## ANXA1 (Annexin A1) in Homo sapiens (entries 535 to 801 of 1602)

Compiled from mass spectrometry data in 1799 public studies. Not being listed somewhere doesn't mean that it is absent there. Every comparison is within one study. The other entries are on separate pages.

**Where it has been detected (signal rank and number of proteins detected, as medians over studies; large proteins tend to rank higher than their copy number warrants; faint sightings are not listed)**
peritoneum	#47 of 320 (1 study)
LS174T cells	#180 of 4700 (2 studies, 140 to 220)
LN-18 cells	#130 of 2300 (1 study)
THP-1 macrophages	#150 of 3200 (11 studies, middle half 100 to 190)
Patu-T cells	#140 of 2800 (1 study)
SW1710 cells	#140 of 2500 (1 study)
proximal tubular epithelial cells	#220 of 6400 (1 study)
skin dermal-epidermal junction	#85 of 920 (1 study)
A673 cells	#220 of 5900 (2 studies, 31 to 410)
gastric tumor stroma	#110 of 1500 (1 study)
cultured cancer cells	#260 of 8300 (1 study)
prostate cancer cells	#240 of 7100 (3 studies, 110 to 690)
KM12C cells	#240 of 6800 (1 study)
ileum	#170 of 3500 (1 study)
colon organoids	#170 of 3300 (3 studies, 140 to 1500)
exocrine pancreas parenchyma	#140 of 2500 (1 study)
PC-3 and PC-3M cells	#150 of 2600 (1 study)
Huh1 cells	#220 of 5900 (2 studies, 85 to 360)
kidney stone	#59 of 400 (1 study)
SK-N-SH cells (Homo sapiens with West Nile virus)	#170 of 3200 (1 study)
left atrium	#220 of 5300 (1 study)
1BR3-hTERT cells	#260 of 7400 (1 study)
SK-MEL-2 cells	#240 of 6600 (1 study)
MO3.13 cells	#130 of 1800 (4 studies, 62 to 400)
low-grade serous ovarian cancer cells	#180 of 3400 (1 study)
colorectal cancer organoids	#210 of 4600 (4 studies, 57 to 510)
SeAx cells	#180 of 3500 (1 study)
cervical squamous cell carcinoma cells	#250 of 6300 (1 study)
stem cell-derived islets	#220 of 4700 (1 study)
cardiac microtissue	#190 of 3300 (1 study)
CD4+ CAR-T cells	#240 of 5100 (1 study)
coronary artery	#99 of 880 (1 study)
Panc-1 cells	#240 of 5300 (7 studies, 120 to 470)
chorionic villus	#87 of 680 (1 study)
lymph node perfusate	#130 of 1500 (1 study)
distal colon	#130 of 1600 (1 study)
saliva	#77 of 520 (17 studies, middle half 27 to 110)
wound fluid	#93 of 750 (1 study)
SET-2 cells	#260 of 5900 (1 study)
semen	#120 of 1300 (2 studies, 110 to 130)
right atrium	#250 of 5200 (2 studies, 230 to 270)
HL-60 cells	#240 of 4600 (6 studies, 120 to 950)
UPMD2 cells	#200 of 3200 (1 study)
amniotic fluid cells	#150 of 1800 (3 studies, 6 to 170)
ascending colon	#170 of 2300 (1 study)
HSC-6 cells	#200 of 3200 (1 study)
adrenal medulla	#180 of 2400 (1 study)
SK-N-SH cells (Homo sapiens with Japanese encephalitis virus)	#200 of 3200 (1 study)
umbilical artery	#80 of 500 (1 study)
annulus fibrosus	#36 of 100 (1 study)
HFE145 cells	#180 of 2400 (1 study)
intestinal organoids	#120 of 1200 (2 studies, 62 to 190)
peripheral nerve	#77 of 450 (1 study)
SUIT-2.028 cells	#150 of 1700 (1 study)
SK-N-SH cells	#210 of 3300 (1 study)
skin tumor	#220 of 3500 (2 studies, 71 to 370)
NB4 cells	#260 of 4900 (2 studies, 130 to 390)
SNU-475 cells	#120 of 1000 (1 study)
embryo	#130 of 1200 (1 study)
granulosa cells	#240 of 4000 (4 studies, 210 to 410)
gastric tumor tissue immune cells	#150 of 1600 (1 study)
urinary bladder	#210 of 3100 (2 studies, 120 to 300)
lymph	#61 of 250 (1 study)
retinal pigment epithelium	#330 of 7100 (1 study)
skull bone marrow	#260 of 4300 (1 study)
OMM2.3 cells	#220 of 3300 (1 study)
AGS cells	#280 of 5300 (3 studies, 120 to 940)
adrenal gland	#310 of 6300 (3 studies, 210 to 650)
lung fibroblasts on scaffold	#77 of 390 (1 study)
HMC3 cells	#350 of 8100 (2 studies, 90 to 610)
duodenum	#140 of 1300 (2 studies, 140 to 150)
pancreatic neuroendocrine neoplasm	#330 of 7000 (1 study)
glomeruli	#110 of 790 (5 studies, 37 to 170)
H460 cells	#270 of 4800 (2 studies, 270 to 280)
CuFi-5 cells	#240 of 3700 (1 study)
KM12 cells	#300 of 5500 (2 studies, 280 to 310)
right ventricle myocardium	#200 of 2600 (1 study)
anus	#200 of 2600 (1 study)
SNU-423 cells	#330 of 6600 (1 study)
embryoid bodies	#350 of 7200 (1 study)
seminal plasma	#88 of 460 (2 studies, 56 to 120)
proximal colon	#160 of 1600 (1 study)
HK-2 cells	#280 of 4600 (2 studies, 220 to 340)
SCC-25 cells	#240 of 3300 (1 study)
NLF cells	#250 of 3600 (1 study)
K029A cells	#330 of 6300 (1 study)
THP-1 cells	#280 of 4400 (20 studies, middle half 170 to 650)
surgical drain fluid	#180 of 1700 (1 study)
ovary	#260 of 3600 (2 studies, 170 to 350)
Huh7 cells (Homo sapiens with Poliovirus)	#180 of 1800 (1 study)
OSU-CLL cells	#130 of 840 (1 study)
medulloblastoma	#390 of 7700 (2 studies, 190 to 590)
OCI-AML5 cells	#350 of 5900 (1 study)
articular cartilage middle zone	#47 of 110 (1 study)
thyroid	#200 of 1900 (3 studies, 64 to 250)
HCC1937 cells	#290 of 4100 (1 study)
PL-21 cells	#350 of 5700 (1 study)
teratoma	#270 of 3400 (1 study)
MKN45 cells	#230 of 2400 (1 study)
salivary gland stones	#64 of 190 (2 studies, 52 to 77)
sperm	#240 of 2600 (9 studies, middle half 170 to 470)
stem cell-derived cardiomyocyte aggregates	#300 of 4000 (1 study)
Jurkat cells	#360 of 5600 (19 studies, middle half 180 to 700)
GP2d cells	#380 of 6200 (1 study)
Ewing sarcoma xenograft tumors (Homo sapiens with Mus musculus)	#360 of 5600 (1 study)
Burkitt lymphoma tumor	#340 of 4900 (1 study)
BJ fibroblasts	#240 of 2500 (1 study)
articular cartilage deep zone	#49 of 99 (1 study)
sonicate fluid	#210 of 1900 (2 studies, 78 to 350)
right atrial appendage	#310 of 3900 (1 study)
NCH82 cells	#250 of 2600 (1 study)
RMG-1 cells	#250 of 2500 (1 study)
HepaRG cells	#240 of 2200 (3 studies, 190 to 320)
nasal secretions	#190 of 1400 (1 study)
terminal ileum	#200 of 1500 (1 study)
MEL202 R625G-DEG cells	#460 of 7900 (1 study)
iris	#280 of 2800 (1 study)
CaOV3 cells	#380 of 5000 (1 study)
KM12L4a cells	#400 of 5600 (1 study)
N/TERT-1 keratinocytes	#450 of 6900 (1 study)
bone marrow stromal stem cells	#330 of 3700 (1 study)
Expi293F cells	#320 of 3400 (1 study)
Huh7 cells (Homo sapiens with Zika virus)	#230 of 1800 (1 study)
urine	#160 of 810 (14 studies, middle half 60 to 340)
dental calculus (microbial community with Homo sapiens)	#53 of 90 (2 studies)
iPSC-derived cardiac cells	#470 of 6800 (1 study)
olfactory bulb	#310 of 3000 (2 studies, 260 to 360)
activated CD4+ T cells	#340 of 3400 (1 study)
intracranial artery	#120 of 420 (1 study)
Huh7 cells	#490 of 7200 (11 studies, middle half 260 to 1100)
vertebral bone	#110 of 360 (1 study)
NT2 cells	#450 of 6100 (2 studies, 320 to 590)
iPSC-derived midbrain dopaminergic neurons	#480 of 6800 (2 studies, 470 to 490)
SW480 and SW620 cells	#350 of 3700 (1 study)
OMM2.5 cells	#340 of 3400 (1 study)
Mono-Mac-6 cells	#450 of 6000 (1 study)
kidney organoids	#360 of 3800 (2 studies, 140 to 590)
MOLM-13 cells	#450 of 5800 (3 studies, 160 to 780)
drain fluid	#230 of 1500 (1 study)
colorectal adenoma	#430 of 5200 (2 studies, 400 to 450)
trophectoderm-like cells	#550 of 8600 (1 study)
rectal cancer	#380 of 4000 (1 study)
left atrial appendage	#280 of 2200 (1 study)
kidney tubulointerstitium	#500 of 6800 (1 study)
vertebral bone marrow	#170 of 760 (1 study)
pluripotent stem cells	#470 of 5600 (1 study)
HEL cells	#460 of 5500 (1 study)
gingival epithelial cells	#210 of 1100 (1 study)
jejunal mucosa	#500 of 6400 (1 study)
left ventricle myocardium	#320 of 2700 (3 studies, 240 to 1400)
U937 cells	#460 of 5400 (6 studies, 93 to 900)
articular cartilage superficial zone	#70 of 120 (1 study)
HAP1 cells	#540 of 7000 (12 studies, middle half 250 to 890)
C-28/I2 cells	#400 of 3800 (1 study)
iPSC-derived retinal pigment epithelium	#560 of 7600 (1 study)
tubulointerstitium	#230 of 1300 (1 study)
left ventricle	#460 of 5000 (5 studies, 380 to 790)
ME-1 cells	#500 of 5800 (1 study)
medulloblastoma tumor	#610 of 8300 (1 study)
Caco-2 cells (Homo sapiens with Severe acute respiratory syndrome coronavirus 2)	#480 of 5100 (4 studies, 210 to 730)
heart left ventricle	#390 of 3100 (5 studies, 360 to 760)
testis	#450 of 3900 (2 studies, 380 to 520)
red blood cells	#160 of 460 (3 studies, 110 to 260)
brain	#490 of 4500 (4 studies, 280 to 1600)
patient-derived tumoroids	#610 of 6600 (1 study)
skin epidermis	#120 of 240 (1 study)
cerebral thrombus	#170 of 530 (1 study)
kidney perfusate	#130 of 310 (1 study)
synovial fluid	#170 of 490 (1 study)
sweat	#230 of 920 (2 studies, 220 to 240)
patient-derived glioblastoma cells	#490 of 4100 (1 study)
MM6 cells	#590 of 5900 (1 study)
intestine	#380 of 2400 (2 studies, 370 to 380)
U1 cells (Homo sapiens with Human immunodeficiency virus 1)	#620 of 6400 (1 study)
LOUCY cells	#470 of 3600 (1 study)
neural stem cells	#720 of 8400 (2 studies, 260 to 1200)
SU-DIPGXIII cells	#400 of 2600 (1 study)
iPSC-derived podocytes	#460 of 3400 (1 study)
hematopoietic stem cells	#470 of 3500 (1 study)
pancreas	#480 of 3600 (6 studies, 290 to 760)
kidney	#420 of 2700 (10 studies, middle half 330 to 610)
thymus	#450 of 3100 (1 study)
ML-2 cells	#620 of 5800 (1 study)
heart	#440 of 2800 (5 studies, 400 to 870)
AML cells	#640 of 5800 (4 studies, 47 to 2100)
SW480 cells	#700 of 6700 (8 studies, middle half 170 to 2000)
transplanted colon organoids	#590 of 4700 (1 study)
SK-BR-3 cells	#650 of 5600 (3 studies, 440 to 2800)
iPSC-derived midbrain progenitor cells	#720 of 6700 (1 study)
myocardium	#470 of 2800 (1 study)
cerebral arteries	#180 of 430 (1 study)
liver	#630 of 4700 (19 studies, middle half 470 to 720)
neural progenitor cells	#430 of 2200 (3 studies, 190 to 810)
liver spheroids	#570 of 3700 (2 studies, 510 to 630)
SKM-1 cells	#730 of 6000 (1 study)
OCI cells	#510 of 2900 (1 study)
HCT-15 cells	#740 of 5900 (2 studies, 720 to 750)
Caco-2 cells	#650 of 4500 (5 studies, 160 to 1600)
iPSC-derived cardiomyocytes	#660 of 4600 (8 studies, middle half 220 to 860)
SK-MEL-239 cells	#670 of 4700 (1 study)
GSC456 glioblastoma stem cells	#820 of 7000 (1 study)
NUGC-4 cells	#470 of 2300 (1 study)
BT-474 cells	#760 of 5800 (4 studies, 430 to 840)
VCaP cells	#800 of 6300 (2 studies, 640 to 960)
T47D cells	#760 of 5600 (3 studies, 530 to 2600)
lens	#300 of 880 (2 studies, 64 to 540)
92-1 cells	#560 of 2900 (1 study)
dermal interstitial fluid	#380 of 1300 (1 study)
interventricular septum	#770 of 5400 (1 study)
pancreatic β-like cell spheroids	#510 of 2400 (1 study)
LNCaP-abl cells	#460 of 1900 (1 study)
CA1 region of hippocampus	#780 of 5300 (1 study)
TEX cells	#880 of 6800 (1 study)
exocrine pancreas	#820 of 5800 (2 studies, 810 to 820)
soleus muscle	#730 of 4700 (2 studies, 520 to 950)
blood serum	#340 of 980 (2 studies, 280 to 390)
hair shaft	#230 of 440 (3 studies, 72 to 270)
C-33 A cells	#400 of 1400 (1 study)
bone marrow plasma cells	#760 of 4900 (2 studies, 140 to 1400)
SIG-M5 cells	#840 of 5800 (1 study)
seminal vesicle	#480 of 1800 (1 study)
skeletal muscle fibers	#520 of 2200 (7 studies, 320 to 1500)
colon goblet cells	#920 of 6800 (1 study)
kidney tubules	#790 of 5000 (1 study)
kidney cortex	#630 of 3100 (3 studies, 530 to 740)
brainstem organoids	#630 of 3000 (1 study)
prefrontal cortex	#820 of 5100 (2 studies, 470 to 1200)
SW620 cells	#820 of 5000 (6 studies, 560 to 1300)
brainstem	#750 of 4000 (1 study)
hepatic progenitor cells	#690 of 3400 (1 study)
type 1 skeletal muscle fibers	#520 of 1900 (1 study)
HEK293 Flp-In cells	#1100 of 8400 (1 study)
white matter	#550 of 2000 (6 studies, 130 to 1300)
ACH-3P cells	#640 of 2600 (1 study)
naive pluripotent stem cells	#830 of 4300 (1 study)
intracellular in epithelial cells (Pseudomonas aeruginosa with Homo sapiens)	#840 of 4200 (1 study)
22Rv1 cells	#910 of 4900 (5 studies, 140 to 2200)
lymphoma cell lines	#1200 of 9100 (1 study)
dorsolateral prefrontal cortex	#690 of 2800 (1 study)
intestinal organoid monolayers (Homo sapiens with microbial community)	#1000 of 6300 (1 study)
frontal lobe	#730 of 3000 (1 study)
intervertebral disc	#500 of 1400 (1 study)
cortical neurons	#620 of 2200 (1 study)
naive B cells	#780 of 3300 (2 studies, 530 to 1000)
iPSC-derived cardioids	#940 of 4600 (1 study)
type 2 skeletal muscle fibers	#600 of 1900 (1 study)
OCI-AML2 cells	#1000 of 5200 (2 studies, 190 to 1800)
ileal surface epithelium	#450 of 1100 (1 study)
liver microtissues	#510 of 1300 (1 study)
HEK293 cells	#1100 of 6000 (41 studies, middle half 300 to 2300)
iPSC-derived neural cells	#1300 of 8300 (1 study)
iPSC-derived cortical neurons	#1000 of 5500 (2 studies, 950 to 1100)
MV4-11 cells	#1100 of 6300 (6 studies, 820 to 1700)
cerebral cortex	#1100 of 5500 (5 studies, 550 to 3400)
spinal cord	#410 of 820 (1 study)
hippocampus	#930 of 4200 (3 studies, 430 to 1500)
bile	#670 of 2000 (2 studies, 430 to 900)
RKO cells	#1100 of 5200 (7 studies, 12 to 3100)
aqueous humor	#450 of 940 (4 studies, 190 to 820)
blood	#690 of 2200 (2 studies, 180 to 1200)
cardiac organoids	#1100 of 5200 (2 studies, 840 to 1300)
Huh7 cells (Homo sapiens with Dengue virus)	#640 of 1800 (1 study)
cerebral organoids	#1100 of 5400 (9 studies, middle half 980 to 1600)
skeletal muscle	#720 of 2100 (16 studies, middle half 560 to 930)
hepatocyte spheroids	#890 of 3200 (3 studies, 740 to 2400)
UPMM2 cells	#860 of 3000 (1 study)
premotor cortex	#960 of 3700 (1 study)